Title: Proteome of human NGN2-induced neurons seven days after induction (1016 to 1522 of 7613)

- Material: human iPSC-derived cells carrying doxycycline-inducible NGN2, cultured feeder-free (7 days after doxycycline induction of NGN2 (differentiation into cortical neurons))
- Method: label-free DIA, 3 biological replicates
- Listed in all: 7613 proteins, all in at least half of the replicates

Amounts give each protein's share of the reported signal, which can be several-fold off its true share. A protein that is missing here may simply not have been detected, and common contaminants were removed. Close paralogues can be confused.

XPO1: 0.018%; NPTN: 0.018%; NACA: 0.018%; FLOT1: 0.018%; G6PD: 0.018%; EIF3K: 0.018%; GLRX3: 0.018%; LANCL1: 0.017%; DDX39A: 0.017%; NUP155: 0.017%; ERLIN2: 0.017%; FAF2: 0.017%; SSRP1: 0.017%; PNN: 0.017%; PRPS1: 0.017%; SYT2: 0.017%; OAT: 0.017%; KIF1A: 0.017%; CTSC: 0.017%; MRPS23: 0.017%; ECI1: 0.017%; VTA1: 0.017%; TFG: 0.017%; RBM3: 0.017%; TMEM11: 0.017%; NSFL1C: 0.017%; AP1M1: 0.017%.
FTL: 0.017%; SRRM2: 0.017%; PPA2: 0.017%; JPT1: 0.017%; ESD: 0.017%; SUGT1: 0.017%; MMS19: 0.017%; DHCR7: 0.017%; NLN: 0.017%; SNX12: 0.017%; RAB1A: 0.017%; KPNA4: 0.017%; PFDN6: 0.017%; CSNK2A2: 0.017%; PEA15: 0.017%; ACAT1: 0.017%; ABCF1: 0.016%; GRPEL1: 0.016%; EBF3: 0.016%; MRPL12: 0.016%; WDR18: 0.016%; NUP93: 0.016%; PAIP1: 0.016%; SNRNP200: 0.016%; COPG2: 0.016%; MICAL1: 0.016%; UBXN1: 0.016%.
PDCD6IP: 0.016%; EIF3M: 0.016%; UFM1: 0.016%; RPL38: 0.016%; NAMPT: 0.016%; SMARCC1: 0.016%; EIF4G1: 0.016%; COPG1: 0.016%; USP9X: 0.016%; LDB1: 0.016%; ME2: 0.016%; BAZ1B: 0.016%; SUGP2: 0.016%; DPP3: 0.016%; AHCYL2: 0.016%; GDAP1L1: 0.016%; SMARCA4: 0.016%; ZNF512: 0.016%; LPCAT1: 0.016%; MACROH2A2: 0.016%; DST: 0.016%; SEC13: 0.016%; TCERG1: 0.016%; ATP6V0D1: 0.016%; CMPK1: 0.016%; EIF3G: 0.016%; NXN: 0.016%.
AK2: 0.016%; CAP2: 0.016%; MPDU1: 0.016%, found in 2 of 3; NUDT11: 0.016%; FADS2: 0.016%; GPM6A: 0.016%; RBM4B: 0.016%; HNRNPH2: 0.016%; RAB8A: 0.016%; CNPY2: 0.016%; RPS29: 0.016%; GALK1: 0.016%; ATXN10: 0.016%; UPF1: 0.016%; HUWE1: 0.016%; SMARCA2: 0.016%; MAT2A: 0.016%; EMC1: 0.015%; CELF1: 0.015%; NUP205: 0.015%; DCXR: 0.015%; PRPF6: 0.015%; VPS29: 0.015%; ACACA: 0.015%; PFDN1: 0.015%; LUC7L2: 0.015%; MTHFD2: 0.015%.
ABCB6: 0.015%; NME4: 0.015%; CDC5L: 0.015%; MTDH: 0.015%; UBTF: 0.015%; SUCLG1: 0.015%; EIF4G3: 0.015%; FUBP3: 0.015%; ACTL6A: 0.015%; VGF: 0.015%; ACTA2: 0.015%; GSR: 0.015%; PELP1: 0.015%; LIN28B: 0.015%; CASK: 0.015%; SEPTIN3: 0.015%; COPS6: 0.015%; EIF5B: 0.015%; AGK: 0.015%; DTYMK: 0.015%; UBQLN1: 0.015%; KPNA6: 0.015%; CNN2: 0.015%; OPA1: 0.015%; ERO1A: 0.015%; TM9SF4: 0.015%; SNRNP40: 0.015%.
NFASC: 0.015%; PCCA: 0.015%; CYC1: 0.015%; KARS1: 0.015%; EBP: 0.015%; EIF2S2: 0.015%; GMPPB: 0.015%; CTNNB1: 0.015%; CTNNBL1: 0.015%; CBR1: 0.015%; RBM12: 0.015%; CDC37: 0.014%; CTNNA1: 0.014%; IQSEC1: 0.014%; NAA15: 0.014%; MAPT: 0.014%; TRIM2: 0.014%; FAM98B: 0.014%; RPF2: 0.014%; CHD3: 0.014%; MRPL17: 0.014%; VPS25: 0.014%; SURF4: 0.014%; ALDH6A1: 0.014%; OCIAD1: 0.014%; TTLL12: 0.014%; G3BP2: 0.014%.
NDUFAF4: 0.014%; IPO4: 0.014%; TM7SF2: 0.014%; NIPSNAP2: 0.014%; NIPSNAP3A: 0.014%; DDX46: 0.014%; COPE: 0.014%; BLMH: 0.014%; CSNK2A1: 0.014%; EMC2: 0.014%; NUP160: 0.014%; U2SURP: 0.014%; UBA3: 0.014%; CLIC4: 0.014%; ATP6V1G1: 0.014%; EIF3L: 0.014%; ATP6V0A1: 0.014%; CISD2: 0.014%; ARID3B: 0.014%; LIG3: 0.014%; IPO9: 0.014%; COPS2: 0.014%; AIMP2: 0.014%; CNOT1: 0.014%; NUDT21: 0.014%; WDR77: 0.014%; GMFB: 0.014%.
TBCD: 0.014%; CBX3: 0.014%; KPNA2: 0.014%; RRP12: 0.014%; RPL37A: 0.014%; WASHC5: 0.014%; COPZ1: 0.014%; NT5DC2: 0.014%; BOD1L1: 0.014%; SRP72: 0.014%; MRPS28: 0.014%; HEXB: 0.014%; TMEM43: 0.014%; GCSH: 0.014%; NT5C2: 0.014%; PNPT1: 0.014%; COPS4: 0.014%; NOVA2: 0.014%; GALNT2: 0.014%; CYP51A1: 0.014%; MRPS2: 0.014%; AFDN: 0.014%; DTNBP1: 0.014%; KIF21A: 0.014%; GRB2: 0.014%; GPD2: 0.014%; ST13: 0.014%.
CNTN2: 0.014%; EXOC4: 0.014%; HIBCH: 0.014%; RHEB: 0.014%; COL6A1: 0.013%; EIF2B5: 0.013%; TPR: 0.013%; BASP1: 0.013%; DHX30: 0.013%; EIF3H: 0.013%; PRPF40A: 0.013%; ATP6AP1: 0.013%; DRAP1: 0.013%; SF3B2: 0.013%; AKR7A2: 0.013%; HDHD2: 0.013%; UBE3A: 0.013%; CAPNS1: 0.013%; SAMM50: 0.013%; OGT: 0.013%; BCLAF1: 0.013%; ADO: 0.013%; THYN1: 0.013%; GCDH: 0.013%; CTNND1: 0.013%; ABCE1: 0.013%; IGFBPL1: 0.013%.
STRAP: 0.013%; TAGLN2: 0.013%; ALCAM: 0.013%; PDIA5: 0.013%; MRPL47: 0.013%; TM9SF2: 0.013%; GSN: 0.013%; MACF1: 0.013%; TCAF1: 0.013%; RANGAP1: 0.013%; LIN7C: 0.013%; GPHN: 0.013%; ARL2: 0.013%; SEC23A: 0.013%; TXNRD1: 0.013%; TOMM22: 0.013%; CAD: 0.013%; EIF1AY: 0.013%; EEF1A2: 0.013%; PLAA: 0.013%; LUC7L: 0.013%; RAP2C: 0.013%; MYBBP1A: 0.013%; TP53I11: 0.013%; DHX57: 0.013%; RHOT1: 0.013%; TNPO2: 0.013%.
CORO2B: 0.013%; SCFD1: 0.013%; PC: 0.013%; NAT10: 0.013%; TRMT10C: 0.013%; SEC22B: 0.013%; PPM1G: 0.013%; ANKFY1: 0.013%; TSN: 0.013%; DYNLL2: 0.013%; RANBP2: 0.013%; OGA: 0.013%; HAGH: 0.013%; DKC1: 0.013%; FLOT2: 0.013%; APRT: 0.013%; SELENOH: 0.013%; RAB3D: 0.012%; MAP2K1: 0.012%; MRPL41: 0.012%; TMEM167A: 0.012%, found in 2 of 3; ANXA7: 0.012%; QDPR: 0.012%; NOP58: 0.012%; ATP13A1: 0.012%; CCAR1: 0.012%; DNMT1: 0.012%.
RECQL: 0.012%; UQCRQ: 0.012%; SPTBN2: 0.012%; RAD50: 0.012%; IDE: 0.012%; PPIL1: 0.012%; NME3: 0.012%; CKMT1A: 0.012%; PPP3CB: 0.012%; SNX4: 0.012%; SH3GL2: 0.012%; MRPS22: 0.012%; ATP6V1D: 0.012%; LBR: 0.012%; MVP: 0.012%; AUH: 0.012%; PITPNB: 0.012%; COLGALT1: 0.012%; GSTM2: 0.012%; PSMD14: 0.012%; NAPB: 0.012%; TOP2A: 0.012%; TUBA1C: 0.012%; CNOT3: 0.012%; ARPC5L: 0.012%; PSPH: 0.012%; LARS2: 0.012%.
TMX3: 0.012%; HCFC1: 0.012%; SEC62: 0.012%; MRPL58: 0.012%; UQCRB: 0.012%; YKT6: 0.012%; CLASP2: 0.012%; MVD: 0.012%; ATOX1: 0.012%; BOLA2: 0.012%; MRPL45: 0.012%; CYFIP2: 0.012%; NUP98: 0.012%; HSPA12A: 0.012%; MRPS18B: 0.012%; PUF60: 0.012%; SRPRB: 0.012%; MTX1: 0.012%; MESD: 0.012%; PGAM5: 0.012%; DDX18: 0.012%; SDHB: 0.012%; PBDC1: 0.012%; SRSF5: 0.012%; ONECUT3: 0.012%; ATP5PF: 0.012%; SRSF10: 0.012%.
AAAS: 0.012%; MOGS: 0.012%; RNMT: 0.012%; DNAJC11: 0.012%; MRPS27: 0.012%; PALM: 0.012%; HTATSF1: 0.012%; NCDN: 0.012%; PDHX: 0.012%; SAP18: 0.012%; LRP1: 0.012%; SRSF4: 0.012%; LSM7: 0.012%; CARM1: 0.012%; SH3PXD2B: 0.012%; DAD1: 0.012%; DIS3: 0.012%; KTN1: 0.011%; ACP2: 0.011%; NDUFS6: 0.011%; PNP: 0.011%; PRPF31: 0.011%; PGP: 0.011%; VPS4A: 0.011%; ISYNA1: 0.011%; CKAP5: 0.011%; UGDH: 0.011%.
MRPS31: 0.011%; PACSIN2: 0.011%; PDCD10: 0.011%; NEDD4L: 0.011%; SAR1A: 0.011%; CNN3: 0.011%; CBFB: 0.011%; IDH3B: 0.011%; MARCKS: 0.011%; TMEM126A: 0.011%; EIF2B3: 0.011%; FEN1: 0.011%; SEPTIN6: 0.011%; CUL3: 0.011%; ECHS1: 0.011%; FAHD2A: 0.011%; PPP2R5D: 0.011%; SV2A: 0.011%; ACTL6B: 0.011%; TES: 0.011%; GFPT2: 0.011%; ELMOD2: 0.011%; FOXRED1: 0.011%; STUB1: 0.011%; NARS2: 0.011%; NDUFS5: 0.011%; PFDN2: 0.011%.
PTRHD1: 0.011%; SEC61A1: 0.011%; MRPL37: 0.011%; NUDCD1: 0.011%; CPNE3: 0.011%; ESYT1: 0.011%; ATP6V1C1: 0.011%; TMED4: 0.011%; DOCK7: 0.011%; GSTZ1: 0.011%; PLXNA1: 0.011%; FSD1: 0.011%; LIPA: 0.011%; AKAP9: 0.011%; GTPBP4: 0.011%; ZNF326: 0.011%; RPS24: 0.011%; NRAS: 0.011%; ATXN2L: 0.011%; MYO6: 0.011%; ACTR3B: 0.011%; MAP2K6: 0.011%; LETM1: 0.011%; GNG2: 0.011%; NSUN2: 0.011%; MRPL15: 0.011%; NDUFA3: 0.011%.
DENR: 0.011%; NUP62: 0.011%; NCKAP1: 0.011%; UBR4: 0.011%; GOLGA2: 0.011%; TXNDC12: 0.011%; SMS: 0.011%; METAP1: 0.011%; SEC23IP: 0.011%; SEPHS1: 0.011%; SEC63: 0.011%; PSMD5: 0.011%; RHOT2: 0.011%; ECPAS: 0.011%; CYP2S1: 0.011%; GNA13: 0.011%; ABHD12: 0.011%; YARS2: 0.011%; MRPL13: 0.011%; HSPBP1: 0.011%; REEP5: 0.011%; SUCLG2: 0.011%; SGTA: 0.011%; NCBP1: 0.011%; LRRIQ1: 0.011%; SMC1A: 0.011%; AMER2: 0.011%.
OXCT1: 0.011%; HSP90AB3P: 0.011%; SRSF11: 0.011%; SNX9: 0.011%; HMGB2: 0.01%; ARHGEF2: 0.01%; EIF2B4: 0.01%; FNBP1L: 0.01%; GNL3: 0.01%; RBM25: 0.01%; SNRPC: 0.01%; CRYZ: 0.01%; PGM3: 0.01%; APP: 0.01%; PPME1: 0.01%; PPIG: 0.01%; LASP1: 0.01%; TLE1: 0.01%; PES1: 0.01%; DNAJC13: 0.01%; DNAJC8: 0.01%; SEZ6L: 0.01%; DNAJB1: 0.01%; CAPN1: 0.01%; PTGES2: 0.01%; ASMTL: 0.01%; ISLR2: 0.01%.
ENOPH1: 0.01%; SH3GLB1: 0.01%; GFPT1: 0.01%; ATAD1: 0.01%; XPO7: 0.01%; MRPL21: 0.01%; MYO1C: 0.01%; RPSA: 0.01%; ATAT1: 0.01%; CUL5: 0.01%; PFKP: 0.01%; EIF2A: 0.01%; ABHD16A: 0.01%; NIT1: 0.01%; CHMP2A: 0.01%; SRP54: 0.01%; VPS4B: 0.01%; PRCP: 0.01%; OSBPL8: 0.01%; KPNA3: 0.01%; PDAP1: 0.01%.